## Rattus norvegicus Copb2 (Coatomer subunit beta') [O35142]

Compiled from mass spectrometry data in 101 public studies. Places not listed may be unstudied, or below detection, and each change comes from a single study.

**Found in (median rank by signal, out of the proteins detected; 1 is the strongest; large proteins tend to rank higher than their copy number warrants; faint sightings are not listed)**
  prostate	no. 65 of 3900 (1 study)
  neurointermediate lobe of pituitary	no. 240 of 7400 (2 studies, 220 to 260)
  oligodendrocyte precursor cells	no. 190 of 3400 (1 study)
  thymus	no. 230 of 3800 (1 study)
  primitive heart tube	no. 320 of 7100 (1 study)
  astrocytes	no. 250 of 3700 (1 study)
  heart primordium	no. 350 of 7200 (1 study)
  PC12 cells	no. 300 of 3600 (3 studies, 180 to 820)
  INS-1 832/13 cells	no. 290 of 3200 (1 study)
  INS-1E cells	no. 420 of 6300 (2 studies, 240 to 600)
  C6 cells	no. 190 of 1300 (1 study)
  lateral septum	no. 330 of 3800 (1 study)
  submandibular gland	no. 380 of 4700 (1 study)
  R28 cells	no. 410 of 4200 (1 study)
  RCS cells	no. 370 of 3400 (1 study)
  NR8383 macrophages	no. 250 of 1300 (1 study)
  NR8383 cells	no. 430 of 3700 (2 studies, 310 to 550)
  cardiac fibroblasts	no. 380 of 2800 (1 study)
  lung	no. 630 of 5100 (3 studies, 560 to 640)
  cardiomyocyte-neuron co-culture	no. 440 of 2500 (1 study)
  ovary	no. 480 of 2400 (1 study)
  colon	no. 430 of 1800 (1 study)
  cultured neuronal cells	no. 880 of 6300 (1 study)
  cortical neurons	no. 640 of 3300 (2 studies, 590 to 700)
  cardiomyocytes	no. 670 of 3500 (4 studies, 300 to 1200)
  periodontal ligament	no. 280 of 600 (1 study)
  trigeminal ganglion	no. 820 of 4800 (1 study)
  biotube graft	no. 500 of 1600 (1 study)
  liver	no. 770 of 3300 (13 studies, middle half 570 to 950)
  bone marrow mesenchymal stromal cells	no. 1200 of 7300 (1 study)
  INS-1 cells	no. 990 of 5000 (1 study)
  kidney	no. 890 of 4000 (6 studies, 490 to 1400)
  testis	no. 780 of 3000 (4 studies, 710 to 1200)
  medial prefrontal cortex	no. 970 of 4500 (1 study)
  heart ventricle	no. 710 of 2100 (1 study)
  spleen	no. 800 of 2600 (1 study)
  cochlea	no. 710 of 2000 (1 study)
  left atrium	no. 1200 of 5600 (1 study)
  medial amygdala	no. 1100 of 4500 (1 study)
  right atrium	no. 1300 of 5700 (1 study)
  kidney tubules	no. 1300 of 5900 (1 study)
  cerebrospinal fluid	no. 540 of 990 (1 study)
  hippocampus	no. 1200 of 4600 (8 studies, middle half 940 to 1700)
  ependymal cells	no. 610 of 1100 (1 study)
  glomerulus	no. 1400 of 6200 (1 study)
  heart left ventricle	no. 1100 of 3300 (4 studies, 460 to 1400)
  bronchoalveolar lavage fluid	no. 630 of 1100 (1 study)
  skeletal muscle	no. 970 of 2600 (2 studies, 840 to 1100)
  spinal dorsal horn	no. 820 of 1700 (1 study)
  heart	no. 1300 of 4000 (11 studies, middle half 1100 to 1500)
  spinal cord	no. 1500 of 5500 (4 studies, 1000 to 3200)
  nucleus accumbens	no. 1600 of 5900 (2 studies, 1100 to 2100)
  brain	no. 1100 of 3000 (8 studies, middle half 870 to 1500)
  right ventricle	no. 1600 of 5300 (1 study)
  primary hepatocytes	no. 1000 of 2200 (1 study)
  cerebellum molecular layer	no. 1700 of 5100 (1 study)
  cerebellar white matter	no. 1700 of 4900 (1 study)
  frontal cortex	no. 1900 of 5800 (2 studies, 1400 to 2400)
  muscle	no. 980 of 1400 (1 study)
  atrial cardiomyocytes	no. 1700 of 4400 (1 study)
  cerebral cortex	no. 1600 of 3900 (1 study)
  neocortex	no. 1500 of 3300 (1 study)
  left ventricle	no. 2000 of 5400 (1 study)
  urine	no. 1200 of 1900 (1 study)

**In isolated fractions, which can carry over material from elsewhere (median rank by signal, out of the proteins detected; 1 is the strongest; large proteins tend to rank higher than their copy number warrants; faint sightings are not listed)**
  INS-1E cells, membranes	no. 310 of 9300 (1 study)
  cultured neurons, membranes	no. 370 of 2300 (1 study)
  PC12 cells, culture medium	no. 370 of 1900 (1 study)
  liver, microsomes	no. 780 of 5400 (1 study)
  right ventricle, mitochondria	no. 620 of 2500 (1 study)
  L6 myoblasts, membranes	no. 1000 of 6200 (1 study)
  INS-1E cells, nucleus	no. 1700 of 9300 (1 study)

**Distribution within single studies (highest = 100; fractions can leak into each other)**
  right atrium 100, left atrium 98, right ventricle 64, left ventricle 44
  lung 100, testis 98, liver 87, kidney 83, down to skeletal muscle 33
  fractions of INS-1E cells: membranes 100, whole 45, nucleus 16, cytoplasm 7

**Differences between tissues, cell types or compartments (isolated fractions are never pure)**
  femoral bone tissue of rats | defect callus with scaffold vs contralateral bone, diabetic rats, 21 days | 1.4× lower (n=4)
  Rattus norvegicus INS-1E cells | cytoplasm vs total lysate | 8.6× lower (n=3)
  Rattus norvegicus INS-1E cells | membrane fraction vs total lysate | 1.8× higher (n=3)
  Rattus norvegicus INS-1E cells | nucleus vs total lysate | 2.9× lower (n=3)
  heart tissue of rats | left atrium vs left ventricle | 2.2× higher (n=3)